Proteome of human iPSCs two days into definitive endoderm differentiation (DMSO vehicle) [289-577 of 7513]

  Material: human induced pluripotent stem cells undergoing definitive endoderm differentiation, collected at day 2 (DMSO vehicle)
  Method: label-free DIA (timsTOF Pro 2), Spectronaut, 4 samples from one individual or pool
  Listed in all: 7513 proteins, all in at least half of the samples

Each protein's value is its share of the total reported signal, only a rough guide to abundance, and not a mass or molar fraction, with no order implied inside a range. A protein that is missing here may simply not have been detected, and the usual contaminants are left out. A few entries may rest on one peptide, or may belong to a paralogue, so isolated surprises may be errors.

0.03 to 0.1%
  ACAA2, 3-ketoacyl-CoA thiolase, mitochondrial
  ACADM, Medium-chain specific acyl-CoA dehydrogenase, mitochondrial
  ACLY, ATP-citrate synthase
  ACOT7, Cytosolic acyl coenzyme A thioester hydrolase
  ACTC1, Actin, alpha cardiac muscle 1
  ADH6, Alcohol dehydrogenase 6
  ADRM1, Proteasomal ubiquitin receptor ADRM1
  ADSS2, Adenylosuccinate synthetase isozyme 2
  AHCYL1, S-adenosylhomocysteine hydrolase-like protein 1
  AK4, Adenylate kinase 4, mitochondrial
  AKR1A1, Aldo-keto reductase family 1 member A1
  ALDH7A1, Alpha-aminoadipic semialdehyde dehydrogenase
  ANKRD28, Serine/threonine-protein phosphatase 6 regulatory ankyrin repeat subunit A
  ANP32A, Acidic leucine-rich nuclear phosphoprotein 32 family member A
  ANXA2, Annexin A2
  API5, Apoptosis inhibitor 5
  ARCN1, Coatomer subunit delta
  ARF4, ADP-ribosylation factor 4
  ASNS, Asparagine synthetase [glutamine-hydrolyzing]
  ATP1A2, Sodium/potassium-transporting ATPase subunit alpha-2
  ATP5F1C, ATP synthase F(1) complex subunit gamma, mitochondrial
  ATP5MF, ATP synthase F(0) complex subunit f, mitochondrial
  ATP5PO, ATP synthase peripheral stalk subunit OSCP, mitochondrial
  BCAT2, Branched-chain-amino-acid aminotransferase, mitochondrial
  BUB1, Mitotic checkpoint serine/threonine-protein kinase BUB1
  BUB3, Mitotic checkpoint protein BUB3
  C16orf96, Uncharacterized protein C16orf96
  C1QBP, Complement component 1 Q subcomponent-binding protein, mitochondrial
  CAD, Multifunctional protein CAD
  CALU, Calumenin
  CAND1, Cullin-associated NEDD8-dissociated protein 1
  CAP1, Adenylyl cyclase-associated protein 1
  CCT5, T-complex protein 1 subunit epsilon
  CCT8, T-complex protein 1 subunit theta
  CLUH, Clustered mitochondria protein homolog
  CNBP, CCHC-type zinc finger nucleic acid binding protein
  CNPY4, Protein canopy homolog 4
  CPSF7, Cleavage and polyadenylation specificity factor subunit 7
  CRABP1, Cellular retinoic acid-binding protein 1
  CTSC, Dipeptidyl peptidase 1
  CTSD, Cathepsin D
  DDOST, Dolichyl-diphosphooligosaccharide--protein glycosyltransferase 48 kDa subunit
  DDT, D-dopachrome decarboxylase
  DDX1, ATP-dependent RNA helicase DDX1
  DDX18, ATP-dependent RNA helicase DDX18
  DHX15, ATP-dependent RNA helicase DHX15
  DNMT3A, DNA (cytosine-5)-methyltransferase 3A
  DPYSL2, Dihydropyrimidinase-related protein 2
  DSTN, Destrin
  DYNC1H1, Cytoplasmic dynein 1 heavy chain 1
  EFCAB5, EF-hand calcium-binding domain-containing protein 5
  EIF3A, Eukaryotic translation initiation factor 3 subunit A
  EIF3C, Eukaryotic translation initiation factor 3 subunit C
  EIF3F, Eukaryotic translation initiation factor 3 subunit F
  EIF3H, Eukaryotic translation initiation factor 3 subunit H
  EIF4G1, Eukaryotic translation initiation factor 4 gamma 1
  ELAVL1, ELAV-like protein 1
  EMC8, ER membrane protein complex subunit 8
  EWSR1, RNA-binding protein EWS
  FARSA, Phenylalanine--tRNA ligase alpha subunit
  FASTKD2, FAST kinase domain-containing protein 2, mitochondrial
  FDFT1, Squalene synthase
  FKBP3, Peptidyl-prolyl cis-trans isomerase FKBP3
  FLII, Protein flightless-1 homolog
  FUS, RNA-binding protein FUS
  GANAB, Neutral alpha-glucosidase AB
  GART, Trifunctional purine biosynthetic protein adenosine-3
  GFPT2, Glutamine--fructose-6-phosphate aminotransferase [isomerizing] 2
  GMPS, GMP synthase [glutamine-hydrolyzing]
  GNB2, Guanine nucleotide-binding protein G(I)/G(S)/G(T) subunit beta-2
  GSTO1, Glutathione S-transferase omega-1
  GTF2I, General transcription factor II-I
  H2AC6, Histone H2A type 1-C
  H2AZ1/H2AZ2, Histone H2A.Z
  HMGA1, High mobility group protein HMG-I/HMG-Y
  HMGB3, High mobility group protein B3
  HMGCS1, Hydroxymethylglutaryl-CoA synthase, cytoplasmic
  HNRNPA0, Heterogeneous nuclear ribonucleoprotein A0
  HNRNPAB, Heterogeneous nuclear ribonucleoprotein A/B
  HNRNPF, Heterogeneous nuclear ribonucleoprotein F
  HNRNPH3, Heterogeneous nuclear ribonucleoprotein H3
  HNRNPR, Heterogeneous nuclear ribonucleoprotein R
  HSD17B4, Peroxisomal multifunctional enzyme type 2
  HYOU1, Hypoxia up-regulated protein 1
  IARS1, Isoleucine--tRNA ligase, cytoplasmic
  IFITM1, Interferon-induced transmembrane protein 1
  IMMT, MICOS complex subunit MIC60
  IPO5, Importin-5
  JPT2, Jupiter microtubule associated homolog 2
  KPNB1, Importin subunit beta-1
  L1TD1, LINE-1 type transposase domain-containing protein 1
  LAP3, Cytosol aminopeptidase
  LARS1, Leucine--tRNA ligase, cytoplasmic
  LASP1, LIM and SH3 domain protein 1
  LCP1, Plastin-2
  LMAN1, Protein ERGIC-53
  LTA4H, Leukotriene A-4 hydrolase
  MACF1, Microtubule-actin cross-linking factor 1, isoforms 1/2/3/4/5
  MAGOHB, Protein mago nashi homolog 2
  MAP1B, Microtubule-associated protein 1B
  MAPRE1, Microtubule-associated protein RP/EB family member 1
  MARCKSL1, MARCKS-related protein
  MARS1, Methionine--tRNA ligase, cytoplasmic
  MATR3, Matrin-3
  MCM2, DNA replication licensing factor MCM2
  MCM3, DNA replication licensing factor MCM3
  MCM4, DNA replication licensing factor MCM4
  MCM5, DNA replication licensing factor MCM5
  MCM6, DNA replication licensing factor MCM6
  MDN1, Midasin
  MSH2, DNA mismatch repair protein Msh2
  MSH6, DNA mismatch repair protein Msh6
  MYH10, Myosin-10
  MYH9, Myosin-9
  NAP1L4, Nucleosome assembly protein 1-like 4
  NARS1, Asparagine--tRNA ligase, cytoplasmic
  NARS2, Asparaginyl-tRNA synthetase
  NOP56, Nucleolar protein 56
  NOP58, Nucleolar protein 58
  NPEPPS, Puromycin-sensitive aminopeptidase
  NUDC, Nuclear migration protein nudC
  NUP205, Nuclear pore complex protein Nup205
  OAT, Ornithine aminotransferase, mitochondrial
  P4HB, Protein disulfide-isomerase
  PA2G4, Proliferation-associated protein 2G4
  PABPC1L, Polyadenylate-binding protein 1-like
  PARK7, Parkinson disease protein 7
  PDHA1, Pyruvate dehydrogenase E1 component subunit alpha, somatic form, mitochondrial
  PGRMC1, Membrane-associated progesterone receptor component 1
  PLS3, Plastin-3
  PMM2, Phosphomannomutase 2
  PPAT, Amidophosphoribosyltransferase
  PPM1G, Protein phosphatase 1G
  PPP2CA, Serine/threonine-protein phosphatase 2A catalytic subunit alpha isoform
  PPP2R1A, Serine/threonine-protein phosphatase 2A 65 kDa regulatory subunit A alpha isoform
  PREP, Prolyl endopeptidase
  PRKDC, DNA-dependent protein kinase catalytic subunit
  PRPF19, Pre-mRNA-processing factor 19
  PRPF8, Pre-mRNA-processing-splicing factor 8
  PRPS1, Ribose-phosphate pyrophosphokinase 1
  PRRC2C, Protein PRRC2C
  PSMA1, Proteasome subunit alpha type-1
  PSMA2, Proteasome subunit alpha type-2
  PSMA4, Proteasome subunit alpha type-4
  PSMA6, Proteasome subunit alpha type-6
  PSMA7, Proteasome subunit alpha type-7
  PSMB2, Proteasome subunit beta type-2
  PSMB3, Proteasome subunit beta type-3
  PSMC2, 26S proteasome regulatory subunit 7
  PSMD11, 26S proteasome non-ATPase regulatory subunit 11
  PSMD3, 26S proteasome non-ATPase regulatory subunit 3
  PSME3, Proteasome activator complex subunit 3
  PTBP1, Polypyrimidine tract-binding protein 1
  PUF60, Poly(U)-binding-splicing factor PUF60
  RAB11B, Ras-related protein Rab-11B
  RAC1, Ras-related C3 botulinum toxin substrate 1
  RARS1, Arginine--tRNA ligase, cytoplasmic
  RBBP4, Histone-binding protein RBBP4
  RBM14, RNA-binding protein 14
  RDX, Radixin
  RPA1, Replication protein A 70 kDa DNA-binding subunit
  RPL24, Large ribosomal subunit protein eL24
  RPL28, Large ribosomal subunit protein eL28
  RPL35, Large ribosomal subunit protein uL29
  RPL36, Large ribosomal subunit protein eL36
  RPL37A, Large ribosomal subunit protein eL43
  RPL38, Large ribosomal subunit protein eL38
  RPL9, Large ribosomal subunit protein uL6
  RPS29, Small ribosomal subunit protein uS14
  RRM2, Ribonucleoside-diphosphate reductase subunit M2
  RSL1D1, Ribosomal L1 domain-containing protein 1
  RUFY2, RUN and FYVE domain-containing protein 2
  RUVBL2, RuvB-like 2
  SART1, U4/U6.U5 tri-snRNP-associated protein 1
  SELENOF, Selenoprotein F
  SEPHS1, Selenide, water dikinase 1
  SEPTIN2, Septin-2
  SERBP1, SERPINE1 mRNA-binding protein 1
  SERPINB9, Serpin B9
  SF1, Splicing factor 1
  SF3A3, Splicing factor 3A subunit 3
  SF3B3, Splicing factor 3B subunit 3
  SHMT2, Serine hydroxymethyltransferase, mitochondrial
  SLC11A2, Natural resistance-associated macrophage protein 2
  SLC25A13, Electrogenic aspartate/glutamate antiporter SLC25A13, mitochondrial
  SLC2A1, Solute carrier family 2, facilitated glucose transporter member 1
  SLC2A3, Solute carrier family 2, facilitated glucose transporter member 3
  SNU13, NHP2-like protein 1
  SPTAN1, Spectrin alpha chain, non-erythrocytic 1
  SPTBN1, Spectrin beta chain, non-erythrocytic 1
  SRP14, Signal recognition particle 14 kDa protein
  SRP9, Signal recognition particle 9 kDa protein
  SRSF1, Serine/arginine-rich splicing factor 1
  SRSF2, Serine/arginine-rich splicing factor 2
  SRSF7, Serine/arginine-rich splicing factor 7
  SSB, Lupus La protein
  ST13, Hsc70-interacting protein
  SUPT16H, FACT complex subunit SPT16
  TAGLN, Transgelin
  TAGLN2, Transgelin-2
  TCP1, T-complex protein 1 subunit alpha
  TMEM33, Transmembrane protein 33
  TOP1, DNA topoisomerase 1
  TOP2A, DNA topoisomerase 2-alpha
  TPM3, Tropomyosin alpha-3 chain
  TPM4, Tropomyosin alpha-4 chain
  TTLL12, Tubulin--tyrosine ligase-like protein 12
  TUBB2A, Tubulin beta-2A chain
  TUBB6, Tubulin beta-6 chain
  TXNDC17, Thioredoxin domain-containing protein 17
  U2AF1, Splicing factor U2AF 35 kDa subunit
  UBE2M, NEDD8-conjugating enzyme Ubc12
  UBE2N, Ubiquitin-conjugating enzyme E2 N
  UCHL1, Ubiquitin carboxyl-terminal hydrolase isozyme L1
  UFD1, Ubiquitin recognition factor in ER-associated degradation protein 1
  UNG, Uracil-DNA glycosylase
  USP14, Ubiquitin carboxyl-terminal hydrolase 14
  VAT1, Synaptic vesicle membrane protein VAT-1 homolog
  WDHD1, WD repeat and HMG-box DNA-binding protein 1
  WDR1, WD repeat-containing protein 1
  XPOT, Exportin-T
  YARS1, Tyrosine--tRNA ligase, cytoplasmic
  YWHAH, 14-3-3 protein eta
  YWHAQ, 14-3-3 protein theta
  ZC3HAV1, Zinc finger CCCH-type antiviral protein 1
  ZYX, Zyxin

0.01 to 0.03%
  AARS1, Alanine--tRNA ligase, cytoplasmic
  AASS, Alpha-aminoadipic semialdehyde synthase, mitochondrial
  ACSL3, Fatty acid CoA ligase Acsl3
  ACTN4, Alpha-actinin-4
  ALDH3A2, Aldehyde dehydrogenase family 3 member A2
  AP2A1, AP-2 complex subunit alpha-1
  ASF1B, Histone chaperone ASF1B
  ATP1B3, Sodium/potassium-transporting ATPase subunit beta-3
  ATP5PB, ATP synthase peripheral stalk subunit b, mitochondrial
  CAPRIN1, Caprin-1
  CAPZA1, F-actin-capping protein subunit alpha-1
  CBR1, Carbonyl reductase [NADPH] 1
  CCAR2, Cell cycle and apoptosis regulator protein 2
  CHD4, Chromodomain-helicase-DNA-binding protein 4
  CLDN6, Claudin-6
  COMMD9, COMM domain-containing protein 9
  CTNNA1, Catenin alpha-1
  CTNND1, Catenin delta-1
  CYP51A1, Lanosterol 14-alpha demethylase
  ENAH, Protein enabled homolog
  FKBP4, Peptidyl-prolyl cis-trans isomerase FKBP4
  G3BP2, Ras GTPase-activating protein-binding protein 2
  GLOD4, Glyoxalase domain-containing protein 4
  GNPDA1, Glucosamine-6-phosphate deaminase 1
  IMPDH2, Inosine-5'-monophosphate dehydrogenase 2
  IPO9, Importin-9
  MTREX, Exosome RNA helicase MTR4
  NAMPT, Nicotinamide phosphoribosyltransferase
  NEK11, Serine/threonine-protein kinase Nek11
  NSFL1C, NSFL1 cofactor p47
  NUP93, Nuclear pore complex protein Nup93
  PLD3, 5'-3' exonuclease PLD3
  PPA2, Inorganic pyrophosphatase 2, mitochondrial
  PRDX4, Peroxiredoxin-4
  PRKCSH, Glucosidase 2 subunit beta
  PSMA3, Proteasome subunit alpha type-3
  PSMC6, 26S proteasome regulatory subunit 10B
  PSMD12, 26S proteasome non-ATPase regulatory subunit 12
  PSMD14, 26S proteasome non-ATPase regulatory subunit 14
  PSMD2, 26S proteasome non-ATPase regulatory subunit 2
  PSPC1, Paraspeckle component 1
  QARS1, Glutamine--tRNA ligase
  RAB4B, Ras-related protein Rab-4B
  RALY, RNA-binding protein Raly
  RANBP1, Ran-specific GTPase-activating protein
  RANGAP1, Ran GTPase-activating protein 1
  RBM39, RNA-binding protein 39
  RPLP1, Large ribosomal subunit protein P1
  RPS21, Small ribosomal subunit protein eS21
  RRBP1, Ribosome-binding protein 1
  SAFB, Scaffold attachment factor B1
  SF3B2, Splicing factor 3B subunit 2
  SND1, Staphylococcal nuclease domain-containing protein 1
  SNRNP70, U1 small nuclear ribonucleoprotein 70 kDa
  SNRPD2, Small nuclear ribonucleoprotein Sm D2
  SRP54, Signal recognition particle subunit SRP54
  TBCA, Tubulin-specific chaperone A
  TFRC, Transferrin receptor protein 1
  TMSB4X, Thymosin beta-4
  TUBA1C, Tubulin alpha-1C chain
  TXN, Thioredoxin
  UGDH, UDP-glucose 6-dehydrogenase
  UPF1, Regulator of nonsense transcripts 1